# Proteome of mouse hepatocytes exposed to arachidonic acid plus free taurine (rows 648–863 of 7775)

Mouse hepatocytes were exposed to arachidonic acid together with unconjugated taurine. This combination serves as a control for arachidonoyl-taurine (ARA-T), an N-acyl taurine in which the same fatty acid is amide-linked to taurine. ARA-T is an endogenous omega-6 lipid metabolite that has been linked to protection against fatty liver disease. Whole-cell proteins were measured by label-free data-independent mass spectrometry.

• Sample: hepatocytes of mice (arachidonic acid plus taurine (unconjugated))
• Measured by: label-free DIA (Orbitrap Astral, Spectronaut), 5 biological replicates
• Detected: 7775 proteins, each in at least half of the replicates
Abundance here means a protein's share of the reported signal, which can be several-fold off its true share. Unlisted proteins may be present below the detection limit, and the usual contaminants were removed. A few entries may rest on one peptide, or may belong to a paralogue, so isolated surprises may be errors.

• Mal2 (Protein MAL2) | 0.025%
• Acss3 (Acyl-CoA synthetase short-chain family member 3, mitochondrial) | 0.025%
• Spr (Sepiapterin reductase) | 0.025%
• Hsd17b11 (Estradiol 17-beta-dehydrogenase 11) | 0.025%
• Tfam (Transcription factor A, mitochondrial) | 0.025%
• Slc37a4 (Solute carrier family 37 (Glucose-6-phosphate transporter), member 4) | 0.025%
• Acat3 (acetyl-CoA C-acetyltransferase) | 0.025%
• Pbld1 (Phenazine biosynthesis-like domain-containing protein 1) | 0.025%
• Rps19 (Small ribosomal subunit protein eS19) | 0.025%
• Cept1 (Choline/ethanolaminephosphotransferase 1) | 0.025%
• Rpl36a (Large ribosomal subunit protein eL42) | 0.025%
• Gnb2 (Guanine nucleotide-binding protein G(I)/G(S)/G(T) subunit beta-2) | 0.025%
• Pklr (Pyruvate kinase PKLR) | 0.025%
• Cyp4f14 (Leukotriene-B4 omega-hydroxylase 3) | 0.025%
• Srsf7 (Serine/arginine-rich splicing factor 7) | 0.024%
• Cenpv (Centromere protein V) | 0.024%
• Ddx39b (Spliceosome RNA helicase Ddx39b) | 0.024%
• Txndc5 (Thioredoxin domain-containing protein 5) | 0.024%
• Glrx5 (Glutaredoxin-related protein 5, mitochondrial) | 0.024%
• Saa2 (Serum amyloid A-2 protein) | 0.024%
• Slc22a26 (Solute carrier family 22 (organic cation transporter), member 26) | 0.024%
• Rps17 (Small ribosomal subunit protein eS17) | 0.024%
• Acot3 (Acyl-coenzyme A thioesterase 3) | 0.024%
• Ddx3x (ATP-dependent RNA helicase DDX3X) | 0.024%
• Cth (Cystathionine gamma-lyase) | 0.024%
• Snd1 (Staphylococcal nuclease domain-containing protein 1) | 0.024%
• Pcbp2 (Poly(rC)-binding protein 2) | 0.024%
• Acad10 (Acyl-CoA dehydrogenase family member 10) | 0.024%
• Hsd3b3 (3 beta-hydroxysteroid dehydrogenase/Delta 5-->4-isomerase type 3) | 0.024%
• Mtnd4 (NADH-ubiquinone oxidoreductase chain 4) | 0.024%
• Rps12 (Small ribosomal subunit protein eS12) | 0.024%
• Ppa1 (Inorganic pyrophosphatase) | 0.024%
• Kdm1a (Lysine-specific histone demethylase 1A) | 0.024%
• Rps15 (Small ribosomal subunit protein uS19) | 0.023%
• Hnrnph1 (Heterogeneous nuclear ribonucleoprotein H) | 0.023%
• Nudt19 (Acyl-coenzyme A diphosphatase NUDT19) | 0.023%
• Pm20d1 (N-fatty-acyl-amino acid synthase/hydrolase PM20D1) | 0.023%
• Bcap31 (B-cell receptor-associated protein 31) | 0.023%
• Idh3b (Isocitrate dehydrogenase) | 0.023%
• Tmem30a (Cell cycle control protein 50A) | 0.023%
• Vat1 (Synaptic vesicle membrane protein VAT-1 homolog) | 0.023%
• Rmdn3 (Regulator of microtubule dynamics protein 3) | 0.023%
• Ndufa11 (NADH dehydrogenase [ubiquinone] 1 alpha subcomplex subunit 11) | 0.023%
• Hacd2 (Very-long-chain (3R)-3-hydroxyacyl-CoA dehydratase 2) | 0.023%
• Gc (Vitamin D-binding protein) | 0.023%
• Srsf1 (Serine/arginine-rich splicing factor 1) | 0.023%
• Iyd (Iodotyrosine deiodinase 1) | 0.023%
• Cox7c (Cytochrome c oxidase subunit 7C, mitochondrial) | 0.023%
• Apool (MICOS complex subunit Mic27) | 0.023%
• Ptbp1 (Polypyrimidine tract-binding protein 1) | 0.023%
• Iigp1 (Interferon-inducible GTPase 1) | 0.023%
• Slc6a13 (Sodium- and chloride-dependent GABA transporter 2) | 0.023%
• Akr1d1 (Aldo-keto reductase family 1 member D1) | 0.023%
• Hnrnpl (Heterogeneous nuclear ribonucleoprotein L) | 0.023%
• Akr1c14 (3-alpha-hydroxysteroid dehydrogenase type 1) | 0.023%
• Mcee (Methylmalonyl-CoA epimerase, mitochondrial) | 0.023%
• Ndufa3 (NADH dehydrogenase [ubiquinone] 1 alpha subcomplex subunit 3) | 0.023%
• Rab5b (Ras-related protein Rab-5B) | 0.023%
• Atp11c (Phospholipid-transporting ATPase 11C) | 0.022%
• Rtn3 (Reticulon-3) | 0.022%
• Tmco1 (Calcium load-activated calcium channel) | 0.022%
• H2-K1 (H-2 class I histocompatibility antigen, K-B alpha chain) | 0.022%
• Sfxn2 (Sideroflexin-2) | 0.022%
• Esrra (Steroid hormone receptor ERR1) | 0.022%
• Eef2 (Elongation factor 2) | 0.022%
• Nherf1 (Na(+)/H(+) exchange regulatory cofactor NHE-RF1) | 0.022%
• Atl3 (Atlastin-3) | 0.022%
• Eef1g (Elongation factor 1-gamma) | 0.022%
• Rpl18a (Large ribosomal subunit protein eL20) | 0.022%
• Mlec (Malectin) | 0.022%
• Glul (Glutamine synthetase) | 0.022%
• L2hgdh (L-2-hydroxyglutarate dehydrogenase, mitochondrial) | 0.022%
• Myh10 (Myosin-10) | 0.022%
• Ppif (Peptidyl-prolyl cis-trans isomerase F, mitochondrial) | 0.021%
• Stt3b (Dolichyl-diphosphooligosaccharide--protein glycosyltransferase subunit STT3B) | 0.021%
• Hnrnpll (Heterogeneous nuclear ribonucleoprotein L-like) | 0.021%
• Rpl32 (Large ribosomal subunit protein eL32) | 0.021%
• Haao (3-hydroxyanthranilate 3,4-dioxygenase) | 0.021%
• Mecr (Enoyl-[acyl-carrier-protein] reductase, mitochondrial) | 0.021%
• Mtx1 (Metaxin-1) | 0.021%
• Ugp2 (UTP--glucose-1-phosphate uridylyltransferase) | 0.021%
• Erap1 (Endoplasmic reticulum aminopeptidase 1) | 0.021%
• Stoml2 (Stomatin-like protein 2, mitochondrial) | 0.021%
• Prxl2a (Peroxiredoxin-like 2A) | 0.021%
• Apob (Apolipoprotein B-100) | 0.021%
• Park7 (Parkinson disease protein 7 homolog) | 0.021%
• Mtfr1 (Mitochondrial fission regulator 1) | 0.021%
• mt-Nd3 (NADH-ubiquinone oxidoreductase chain 3) | 0.021%
• Sfpq (Splicing factor, proline- and glutamine-rich) | 0.021%
• Cyp4a10 (Cytochrome P450 4A10) | 0.021%
• Mtnd1 (NADH-ubiquinone oxidoreductase chain 1) | 0.021%
• Slc2a2 (Solute carrier family 2, facilitated glucose transporter member 2) | 0.021%
• Cyp2b23 (Cytochrome P450) | 0.021%
• Pygl (Glycogen phosphorylase, liver form) | 0.021%
• Manf (Mesencephalic astrocyte-derived neurotrophic factor) | 0.02%
• Hnrnpa1 (Heterogeneous nuclear ribonucleoprotein A1) | 0.02%
• Tkt (Transketolase) | 0.02%
• Slc25a42 (Mitochondrial coenzyme A transporter SLC25A42) | 0.02%
• Snrpd3 (Small nuclear ribonucleoprotein Sm D3) | 0.02%
• Fam162a (Protein FAM162A) | 0.02%
• Fam136a (Protein FAM136A) | 0.02%
• Uba1 (Ubiquitin-like modifier-activating enzyme 1) | 0.02%
• Pdzk1 (Na(+)/H(+) exchange regulatory cofactor NHE-RF3) | 0.02%
• Acsm3 (Acyl-coenzyme A synthetase ACSM3, mitochondrial) | 0.02%
• Scd1 (Acyl-CoA desaturase 1) | 0.02%
• C3 (Complement C3) | 0.02%
• Hsdl2 (Hydroxysteroid dehydrogenase-like protein 2) | 0.02%
• Tpm3 (Tropomyosin alpha-3 chain) | 0.02%
• Cyp3a41a (Cytochrome P450 3A41) | 0.02%
• Cryz (Quinone oxidoreductase) | 0.02%
• Agl (Glycogen debranching enzyme) | 0.02%
• Mtnd5 (NADH-ubiquinone oxidoreductase chain 5) | 0.02%
• Cyp51a1 (Lanosterol 14-alpha demethylase) | 0.02%
• Nomo1 (BOS complex subunit NOMO1) | 0.02%
• Snu13 (NHP2-like protein 1) | 0.02%
• Dhx9 (ATP-dependent RNA helicase A) | 0.02%
• Got1 (Aspartate aminotransferase, cytoplasmic) | 0.02%
• Glyctk (Glycerate kinase) | 0.02%
• Slc25a21 (Mitochondrial 2-oxodicarboxylate carrier) | 0.02%
• Akr1c13 (Aldo-keto reductase family 1 member C13) | 0.02%
• Rps28 (Small ribosomal subunit protein eS28) | 0.02%
• Dnajb11 (DnaJ homolog subfamily B member 11) | 0.02%
• Idh3g (Isocitrate dehydrogenase [NAD] subunit gamma 1, mitochondrial) | 0.019%
• Glo1 (Lactoylglutathione lyase) | 0.019%
• Mtco1 (Cytochrome c oxidase subunit 1) | 0.019%
• Anxa5 (Annexin A5) | 0.019%
• Rab1a (Ras-related protein Rab-1A) | 0.019%
• Fads1 (Acyl-CoA (8-3)-desaturase) | 0.019%
• Tgm2 (Protein-glutamine gamma-glutamyltransferase 2) | 0.019%
• Dglucy (D-glutamate cyclase, mitochondrial) | 0.019%
• Shmt1 (Serine hydroxymethyltransferase, cytosolic) | 0.019%
• Apoc1 (Apolipoprotein C-I) | 0.019%
• Dpys (Dihydropyrimidinase) | 0.019%
• Mup3 (Major urinary protein 3) | 0.019%
• Iigp1c (Interferon inducible GTPase 1C) | 0.019%
• Macrod1 (ADP-ribose glycohydrolase MACROD1) | 0.019%
• Mydgf (Myeloid-derived growth factor) | 0.019%
• Snrpb (Small nuclear ribonucleoprotein-associated protein B) | 0.019%
• Myl12b (Myosin regulatory light chain 12B) | 0.019%
• Txnrd2 (Thioredoxin reductase 2, mitochondrial) | 0.018%
• Tardbp (TAR DNA-binding protein 43) | 0.018%
• Vtn (Vitronectin) | 0.018%
• Mix23 (Protein MIX23) | 0.018%
• Ndufv3 (NADH dehydrogenase [ubiquinone] flavoprotein 3, mitochondrial) | 0.018%
• Eif5a (Eukaryotic translation initiation factor 5A-1) | 0.018%
• Dnajc11 (DnaJ homolog subfamily C member 11) | 0.018%
• Pfn1 (Profilin-1) | 0.018%
• Arf3/Arf1 (ADP-ribosylation factor 3) | 0.018%
• Eef1b (Elongation factor 1-beta) | 0.018%
• Mbl2 (Mannose-binding protein C) | 0.018%
• F10 (Coagulation factor X) | 0.018%
• Pdk1 ([Pyruvate dehydrogenase (acetyl-transferring)] kinase isozyme 1, mitochondrial) | 0.018%
• Ugdh (UDP-glucose 6-dehydrogenase) | 0.018%
• Prph (Peripherin) | 0.018%
• Rab10 (Ras-related protein Rab-10) | 0.018%
• Fdps (Farnesyl pyrophosphate synthase) | 0.018%
• Rab11b (Ras-related protein Rab-11B) | 0.018%
• Cfl1 (Cofilin-1) | 0.018%
• H2-L (H-2 class I histocompatibility antigen, L-D alpha chain) | 0.018%
• Arpc4 (Actin-related protein 2/3 complex subunit 4) | 0.018%
• Capza2 (F-actin-capping protein subunit alpha-2) | 0.018%
• Akr1a1 (Aldo-keto reductase family 1 member A1) | 0.018%
• Tmed9 (Transmembrane emp24 domain-containing protein 9) | 0.018%
• Snrnp70 (U1 small nuclear ribonucleoprotein 70 kDa) | 0.018%
• Isg15 (Ubiquitin-like protein ISG15) | 0.018%
• Calu (Calumenin) | 0.018%
• Ces2g (Carboxylic ester hydrolase) | 0.018%
• Cryzl2 (Quinone oxidoreductase-like protein 2) | 0.017%
• Rtn4 (Reticulon-4) | 0.017%
• Tpm3-rs7 (Tropomyosin 3, related sequence 7) | 0.017%
• Tmed4 (Transmembrane emp24 domain-containing protein 4) | 0.017%
• U2af2 (Splicing factor U2AF 65 kDa subunit) | 0.017%
• Gpam (Glycerol-3-phosphate acyltransferase 1, mitochondrial) | 0.017%
• Rps27l (Small ribosomal subunit protein eS27-like) | 0.017%
• Ceacam1 (Cell adhesion molecule CEACAM1) | 0.017%
• Oxsm (3-oxoacyl-[acyl-carrier-protein] synthase, mitochondrial) | 0.017%
• Fbl (rRNA 2'-O-methyltransferase fibrillarin) | 0.017%
• Mif (Macrophage migration inhibitory factor) | 0.017%
• Tmed7 (Transmembrane p24 trafficking protein 7) | 0.017%
• Nit1 (Deaminated glutathione amidase) | 0.017%
• Eftud2 (116 kDa U5 small nuclear ribonucleoprotein component) | 0.017%
• Pcyox1 (Prenylcysteine oxidase 1) | 0.017%
• Sgpl1 (Sphingosine-1-phosphate lyase 1) | 0.017%
• Tmed5 (Transmembrane emp24 domain-containing protein 5) | 0.016%
• Gpd2 (Glycerol-3-phosphate dehydrogenase, mitochondrial) | 0.016%
• Cisd3 (CDGSH iron-sulfur domain-containing protein 3, mitochondrial) | 0.016%
• Ran (GTP-binding nuclear protein Ran) | 0.016%
• Pdhx (Pyruvate dehydrogenase protein X component, mitochondrial) | 0.016%
• Hao1 (2-Hydroxyacid oxidase 1) | 0.016%
• Hdlbp (Vigilin) | 0.016%
• Man2a1 (Alpha-mannosidase 2) | 0.016%
• Lipa (Lysosomal acid lipase/cholesteryl ester hydrolase) | 0.016%
• Retsat (All-trans-retinol 13,14-reductase) | 0.016%
• Rbmx (RNA-binding motif protein, X chromosome) | 0.016%
• Ap2m1 (AP-2 complex subunit mu) | 0.016%
• Erp29 (Endoplasmic reticulum resident protein 29) | 0.016%
• Npc2 (NPC intracellular cholesterol transporter 2) | 0.016%
• Hnrnpab (Heterogeneous nuclear ribonucleoprotein A/B) | 0.016%
• Vkorc1 (Vitamin K epoxide reductase complex subunit 1) | 0.016%
• Srsf3 (Serine/arginine-rich splicing factor 3) | 0.016%
• Pkm (Pyruvate kinase PKM) | 0.016%
• Fdxr (NADPH:adrenodoxin oxidoreductase, mitochondrial) | 0.016%
• Dnajc3 (DnaJ homolog subfamily C member 3) | 0.016%
• Acot12 (Acetyl-coenzyme A thioesterase) | 0.016%
• Lpcat3 (Lysophospholipid acyltransferase 5) | 0.016%
• Slc16a1 (Monocarboxylate transporter 1) | 0.016%
• Dhtkd1 (2-oxoadipate dehydrogenase complex component E1) | 0.016%
• Tram1 (Translocating chain-associated membrane protein 1) | 0.016%
• Cyp4v2 (Cytochrome P450 4V2) | 0.016%
• Fus (RNA-binding protein FUS) | 0.016%
• Sec63 (Translocation protein SEC63 homolog) | 0.016%
• Pxmp4 (Peroxisomal membrane protein 4) | 0.016%
• Serpina1d (Alpha-1-antitrypsin 1-4) | 0.016%
• Cct8 (T-complex protein 1 subunit theta) | 0.016%
• Timm44 (Mitochondrial import inner membrane translocase subunit TIM44) | 0.016%
• Afg2a (ATPase family gene 2 protein homolog A) | 0.015%